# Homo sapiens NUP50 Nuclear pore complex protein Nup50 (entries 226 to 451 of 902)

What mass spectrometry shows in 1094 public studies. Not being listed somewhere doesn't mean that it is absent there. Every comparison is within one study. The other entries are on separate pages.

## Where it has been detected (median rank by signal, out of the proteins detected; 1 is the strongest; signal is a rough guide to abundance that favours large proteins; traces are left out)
- SUP-T1 cells	no. 920 of 2700 (2 studies, 820 to 1000)
- HLE-B3 cells	no. 1200 of 4600 (1 study)
- RD cells	no. 1600 of 7700 (2 studies, 1200 to 1900)
- EBC-1 cells	no. 1300 of 5000 (2 studies, 800 to 1700)
- A549-ACE2 cells (Homo sapiens with Severe acute respiratory syndrome coronavirus 2)	no. 1300 of 5700 (3 studies, 1300 to 2700)
- HFFF-TERT fibroblasts (Homo sapiens with human cytomegalovirus)	no. 1500 of 7300 (1 study)
- AC16 cells (Homo sapiens with Severe acute respiratory syndrome coronavirus 2)	no. 1200 of 4400 (1 study)
- AC16 cells	no. 1400 of 6500 (2 studies, 1400 to 1500)
- SH-SY5Y cells	no. 1600 of 7500 (13 studies, middle half 1400 to 1900)
- A1847 cells	no. 1200 of 4400 (1 study)
- urothelial tumor cells	no. 1100 of 3700 (1 study)
- H441 cells	no. 1600 of 7600 (3 studies, 1400 to 2400)
- peripheral blood AML blasts	no. 1400 of 5500 (1 study)
- monocytes	no. 990 of 3000 (3 studies, 780 to 1700)
- mesenchymal stem cells	no. 1500 of 6900 (2 studies, 1400 to 1600)
- low-density neutrophils	no. 1000 of 3200 (1 study)
- AML blasts	no. 1400 of 5800 (2 studies, 1300 to 1500)
- NCI-H1975 cells	no. 1600 of 7900 (1 study)
- Calu-3 cells (Homo sapiens with Severe acute respiratory syndrome coronavirus 2)	no. 1600 of 7400 (4 studies, 1300 to 2500)
- A375 cells	no. 1400 of 5900 (12 studies, middle half 1200 to 1700)
- OKF6/TERT1 cells	no. 1200 of 4100 (1 study)
- AGS cells	no. 1300 of 5300 (3 studies, 1200 to 1300)
- P12-ICHIKAWA cells	no. 1100 of 3300 (1 study)
- pericytes (Homo sapiens with Severe acute respiratory syndrome coronavirus 2)	no. 1500 of 6500 (1 study)
- LS174T cells	no. 1300 of 4700 (2 studies, 1200 to 1400)
- Caki-2 cells	no. 1100 of 3300 (1 study)
- cardiac endothelial cells	no. 1700 of 8400 (1 study)
- liver endothelial cells	no. 1700 of 8400 (1 study)
- colon cancer cells	no. 1500 of 6100 (1 study)
- thymus	no. 1000 of 3100 (1 study)
- SaOS-2 cells	no. 1400 of 5400 (2 studies, 1200 to 1500)
- CD4+ CAR-T cells	no. 1300 of 5100 (1 study)
- Caco-2 cells (Homo sapiens with Severe acute respiratory syndrome coronavirus 2)	no. 1300 of 5100 (4 studies, 840 to 1500)
- ventricular zone	no. 960 of 2600 (1 study)
- 22Rv1 cells	no. 1300 of 5100 (9 studies, middle half 870 to 1800)
- ACH-3P cells	no. 970 of 2600 (1 study)
- CD8+ T cells	no. 970 of 2600 (3 studies, 720 to 1300)
- pancreas	no. 1500 of 6200 (3 studies, 1300 to 1700)
- SW48 cells	no. 1100 of 3400 (1 study)
- JeKo-1 cells	no. 1400 of 5500 (1 study)
- chronic lymphocytic leukemia cells	no. 1200 of 3800 (3 studies, 820 to 1600)
- OVCAR-3 cells	no. 1800 of 8700 (2 studies, 1600 to 2000)
- Caco-2 cells	no. 1400 of 5200 (5 studies, 1300 to 3400)
- KYSE-270 cells	no. 1800 of 8300 (1 study)
- SCC13 cells	no. 1300 of 4400 (1 study)
- colon organoids	no. 1300 of 4800 (2 studies, 1300 to 1400)
- DKFZ-BT40 cells	no. 1500 of 5600 (1 study)
- aortic endothelial cells	no. 1500 of 6100 (2 studies, 1300 to 1700)
- bronchial epithelial cells	no. 1300 of 4600 (2 studies, 690 to 1900)
- SK-OV-3 cells	no. 1200 of 3900 (5 studies, 210 to 2600)
- testis	no. 1500 of 5700 (1 study)
- MKL-1 cells (Homo sapiens with Merkel cell polyomavirus)	no. 1200 of 3900 (1 study)
- LN-229 cells	no. 1000 of 2900 (1 study)
- A549-ACE2 cells	no. 1500 of 5700 (3 studies, 1200 to 2800)
- myotubes	no. 1400 of 4800 (1 study)
- DAOY cells	no. 1500 of 5900 (2 studies, 1200 to 1800)
- HPAC cells	no. 970 of 2400 (3 studies, 830 to 1300)
- PL45 cells	no. 980 of 2500 (1 study)
- OV81.2 cells	no. 1700 of 7200 (1 study)
- MIA PaCa-2 cells	no. 1500 of 5600 (10 studies, middle half 1300 to 1600)
- pericytes (Homo sapiens with Human immunodeficiency virus 1 with Severe acute respiratory syndrome coronavirus 2)	no. 1600 of 6500 (1 study)
- LS1034 cells	no. 1800 of 7900 (1 study)
- CHME3 cells	no. 1200 of 3800 (1 study)
- bone marrow plasma cells	no. 1400 of 4900 (2 studies)
- iPSC-derived astrocytes (Homo sapiens with JC polyomavirus)	no. 1700 of 7600 (1 study)
- SUM159PT cells	no. 1500 of 5600 (5 studies, 740 to 2500)
- AMO-1 cells	no. 1300 of 3900 (2 studies, 940 to 1600)
- U-87 MG cells	no. 1800 of 7900 (2 studies, 1700 to 1900)
- SK-N-BE(2)-C cells	no. 1400 of 4700 (1 study)
- liver sinusoidal endothelial cells	no. 1700 of 6800 (1 study)
- SK-MEL-239 cells	no. 1400 of 4700 (1 study)
- CuFi-5 cells	no. 1200 of 3700 (1 study)
- glioma stem cells	no. 1700 of 7000 (3 studies, 1600 to 1900)
- melanoma	no. 1700 of 7300 (3 studies, 1400 to 2400)
- NCI-H1568 cells	no. 1700 of 7200 (1 study)
- OMM2.5 cells	no. 1200 of 3400 (1 study)
- RD cells (Homo sapiens with Enterovirus A71)	no. 1000 of 2600 (1 study)
- iPSC-derived myoblasts	no. 1500 of 5700 (1 study)
- H4 cells	no. 1500 of 5100 (1 study)
- BT12 cells	no. 1000 of 2400 (1 study)
- VL-17A cells	no. 1600 of 6100 (1 study)
- SCC-25 cells	no. 1200 of 3300 (1 study)
- H1299 cells	no. 1800 of 7300 (3 studies, 1700 to 4000)
- blood outgrowth endothelial cells	no. 1900 of 8300 (1 study)
- HSMM-C3 cells	no. 1300 of 4100 (1 study)
- B-ALL cells	no. 890 of 1800 (1 study)
- ChiPS4 cells	no. 1300 of 3900 (1 study)
- JSQ-3 cells	no. 1200 of 3300 (1 study)
- fibroblasts (Homo sapiens with human cytomegalovirus)	no. 1700 of 6600 (1 study)
- umbilical cord blood	no. 990 of 2200 (1 study)
- SK-N-SH cells	no. 1200 of 3300 (1 study)
- HFFF-TERT fibroblasts (Homo sapiens with Vaccinia virus)	no. 1800 of 6900 (2 studies, 1500 to 2000)
- gingival epithelial cells	no. 720 of 1100 (1 study)
- induced neurons	no. 1800 of 6700 (4 studies, 420 to 2800)
- SK-N-SH cells (Homo sapiens with West Nile virus)	no. 1200 of 3200 (1 study)
- HepG2 cells	no. 1700 of 6000 (20 studies, middle half 1500 to 2200)
- A375R cells	no. 1600 of 5600 (1 study)
- HK-2 cells (Homo sapiens with Severe acute respiratory syndrome coronavirus 2)	no. 1400 of 4300 (1 study)
- RPE1 cells	no. 1400 of 4600 (3 studies, 1000 to 1600)
- osteoblasts	no. 1800 of 7100 (1 study)
- ALL-SIL cells	no. 1200 of 3300 (1 study)
- AsPC-1 cells	no. 1400 of 4000 (3 studies, 1300 to 1700)
- VM-Cub-1 cells	no. 1100 of 2400 (1 study)
- SK-N-SH cells (Homo sapiens with Japanese encephalitis virus)	no. 1200 of 3200 (1 study)
- trophoblast stem cells	no. 1600 of 5200 (2 studies, 1500 to 1700)
- NBL-S cells	no. 1400 of 3900 (1 study)
- iPSC-derived midbrain progenitor cells	no. 1800 of 6700 (1 study)
- neural stem cell spheroids	no. 1100 of 2600 (1 study)
- Ewing sarcoma xenograft tumors (Homo sapiens with Mus musculus)	no. 1600 of 5600 (1 study)
- MCF10A cells	no. 1600 of 5600 (9 studies, middle half 1400 to 2000)
- A-498 cells	no. 1600 of 5300 (2 studies)
- HUVEC	no. 1800 of 6500 (5 studies, 1500 to 2700)
- HSC-6 cells	no. 1200 of 3200 (1 study)
- HBEC3-KT cells	no. 1500 of 4600 (1 study)
- THP-1 macrophages	no. 1600 of 5500 (7 studies, 780 to 3200)
- LPS141 cells	no. 1800 of 6600 (1 study)
- induced hepatocytes	no. 1700 of 5900 (1 study)
- K562 cells	no. 1700 of 6100 (21 studies, middle half 1200 to 2100)
- SUIT-2 cells	no. 1100 of 2300 (2 studies, 910 to 1200)
- HFFF-TERT fibroblasts	no. 1800 of 6900 (2 studies, 1600 to 2100)
- Huh-7 Lunet cells	no. 1200 of 2700 (1 study)
- head and neck squamous cell carcinoma tumor	no. 2100 of 9200 (1 study)
- BEAS-2B cells	no. 1600 of 5100 (2 studies)
- Expi293F cells	no. 1300 of 3400 (1 study)
- U937 cells	no. 1600 of 5400 (6 studies, 630 to 1900)
- RH36 cells	no. 1500 of 4300 (1 study)
- foreskin fibroblasts	no. 1900 of 7200 (1 study)
- blastocyst	no. 1700 of 5800 (1 study)
- MDA-MB-231 cells	no. 1500 of 4600 (36 studies, middle half 1200 to 1900)
- blood neutrophils	no. 1400 of 3900 (8 studies, middle half 1300 to 1500)
- HBLAK cells	no. 1100 of 2400 (1 study)
- A549 cells (Homo sapiens with Severe acute respiratory syndrome coronavirus 2)	no. 1500 of 4500 (3 studies, 1200 to 2100)
- tumor	no. 1800 of 6200 (1 study)
- U1 cells (Homo sapiens with Human immunodeficiency virus 1)	no. 1800 of 6400 (1 study)
- HCCLM3 cells	no. 1700 of 5800 (1 study)
- MCF7 and T47D cells	no. 2000 of 7400 (1 study)
- tonsil	no. 1600 of 5000 (1 study)
- imBMEP-A cells	no. 1400 of 3500 (1 study)
- HT-29 cells	no. 1900 of 7100 (6 studies, 1100 to 2500)
- SK-BR-3 cells	no. 1700 of 5600 (3 studies, 1600 to 2200)
- 1411H cells	no. 1100 of 2100 (1 study)
- HFFF2 cells	no. 1900 of 6700 (1 study)
- NLF cells	no. 1400 of 3600 (1 study)
- BE(2)-C cells	no. 1700 of 5400 (2 studies, 1600 to 1800)
- DKFZ-BT66 cells	no. 1800 of 5700 (1 study)
- fibroblasts	no. 1800 of 5700 (6 studies, 830 to 2900)
- iPSC-derived endothelial cells	no. 1900 of 6700 (1 study)
- NUGC cells	no. 1100 of 2200 (1 study)
- UM-UC-3 cells	no. 1500 of 4100 (2 studies, 1300 to 1700)
- ACHN cells	no. 1400 of 3400 (1 study)
- pleura	no. 1800 of 5500 (1 study)
- MO3.13 cells	no. 1100 of 2000 (3 studies, 540 to 1400)
- NCM460 cells	no. 870 of 1300 (1 study)
- motor cortex	no. 1300 of 3000 (1 study)
- low-grade serous ovarian carcinoma cell lines	no. 1800 of 5500 (1 study)
- A549 cells (Homo sapiens with Simian adenovirus Y25 with Severe acute respiratory syndrome coronavirus 2)	no. 1900 of 6400 (1 study)
- BT-474 cells	no. 1800 of 5800 (4 studies, 1300 to 2100)
- COR-L24 cells	no. 2200 of 8500 (1 study)
- N/TERT keratinocytes	no. 1700 of 4700 (1 study)
- HD-MB03 cells	no. 1600 of 4300 (2 studies)
- RMG-1 cells	no. 1200 of 2500 (1 study)
- EA.hy926 cells	no. 2200 of 7900 (2 studies)
- LM3 cells	no. 1800 of 5300 (1 study)
- SCC61 cells	no. 1400 of 3300 (1 study)
- SUIT-2.028 cells	no. 1000 of 1700 (1 study)
- Huh7 xenograft tumor (Homo sapiens with Mus musculus)	no. 1600 of 4400 (1 study)
- lentoid bodies	no. 2300 of 8700 (1 study)
- Caki-1 cells	no. 1400 of 3400 (1 study)
- H1944 cells	no. 1300 of 2700 (1 study)
- LUHMES cells	no. 1700 of 4700 (2 studies, 1300 to 2100)
- intermediate monocytes	no. 1600 of 4100 (1 study)
- BJ-5ta cells	no. 2000 of 6400 (1 study)
- RPTEC/TERT1 cells	no. 1400 of 3300 (2 studies, 1200 to 1700)
- iPSC-derived macrophages	no. 2100 of 7200 (2 studies, 1800 to 2400)
- kidney tubular epithelial cells	no. 2400 of 9200 (1 study)
- H460 cells	no. 1700 of 4800 (2 studies, 850 to 2600)
- cerebral organoids	no. 2000 of 6500 (6 studies, 1300 to 2900)
- SQ20B cells	no. 1400 of 3200 (1 study)
- MCF-7 cells	no. 1900 of 5600 (24 studies, middle half 1500 to 2300)
- MDA-MB-468 cells	no. 2000 of 6200 (4 studies, 1200 to 2600)
- RPMI-8226 cells	no. 2000 of 6200 (2 studies, 1900 to 2000)
- MRC-5 cells	no. 1700 of 4700 (2 studies, 1200 to 2200)
- mature monocyte-derived dendritic cells (Homo sapiens with human herpesvirus 2)	no. 1600 of 3800 (1 study)
- bone marrow leukemic blasts	no. 1200 of 2200 (1 study)
- glioblastoma cells	no. 2000 of 6400 (5 studies, 670 to 3000)
- bronchial epithelial cells (Homo sapiens with Severe acute respiratory syndrome-related coronavirus)	no. 1900 of 5400 (1 study)
- tumor pericytes	no. 1900 of 5600 (1 study)
- iPSC-derived cardiac cells	no. 2100 of 6800 (1 study)
- neutrophils	no. 1400 of 3100 (4 studies, 1100 to 1600)
- adipose tissue mast cells	no. 1400 of 3000 (1 study)
- synovial fibroblasts	no. 1600 of 4100 (2 studies, 1500 to 1800)
- skin tumor	no. 2100 of 6500 (1 study)
- iPSC-derived retinal pigment epithelium	no. 2200 of 7600 (1 study)
- bronchial epithelial cells (Homo sapiens with Severe acute respiratory syndrome coronavirus 2)	no. 1900 of 5400 (1 study)
- prostate cancer organoids	no. 2200 of 7100 (1 study)
- A549 cells	no. 2000 of 6300 (23 studies, middle half 1600 to 2400)
- pluripotent stem cell-derived neurons	no. 1700 of 4100 (1 study)
- H1792 cells	no. 1400 of 2900 (1 study)
- NT2-D1 cells	no. 1800 of 4800 (1 study)
- cancer-associated fibroblasts	no. 2100 of 6700 (2 studies, 2100 to 2200)
- A549 cells (Homo sapiens with Influenza B virus)	no. 1900 of 5300 (1 study)
- 2102Ep cells	no. 1500 of 3200 (1 study)
- colorectal cancer organoids	no. 2100 of 6300 (2 studies, 1900 to 2200)
- MAST109 cells	no. 2500 of 8700 (1 study)
- HPDE cells	no. 1300 of 2500 (1 study)
- NCI-H660 cells	no. 2600 of 9500 (1 study)
- DU145 cells	no. 2100 of 6200 (2 studies, 1200 to 3000)
- skin mast cells	no. 1400 of 2900 (1 study)
- BT-549 cells	no. 2000 of 5900 (4 studies, 1400 to 2600)
- EGI-1 cells	no. 2000 of 5800 (1 study)
- HPAF-II cells	no. 1400 of 2700 (3 studies, 1200 to 1600)
- Mast97 cells	no. 2500 of 8700 (1 study)
- CD34+ bone marrow cells	no. 1700 of 4100 (1 study)
- brain organoids (Homo sapiens with Oropouche virus)	no. 1900 of 5200 (1 study)
- HMEC-1 cells	no. 1500 of 3300 (1 study)
- MD55A3 cells	no. 2300 of 7700 (1 study)
- A549 cells (Homo sapiens with Human adenovirus C serotype 5)	no. 2000 of 5600 (1 study)
- RCC4 cells	no. 2100 of 6300 (1 study)
- KM12C cells	no. 2200 of 6800 (1 study)
- SW1463 cells	no. 2500 of 8600 (1 study)
- 143B cells	no. 1800 of 4500 (1 study)
- Panc-1 cells	no. 2200 of 6600 (5 studies, 1600 to 3300)
- Ishikawa cells	no. 2000 of 5400 (2 studies, 1300 to 2600)
- PSN1 cells	no. 2500 of 8900 (1 study)
- colon	no. 1800 of 4400 (5 studies, 1400 to 2900)
- Burkitt lymphoma tumor	no. 1900 of 4900 (1 study)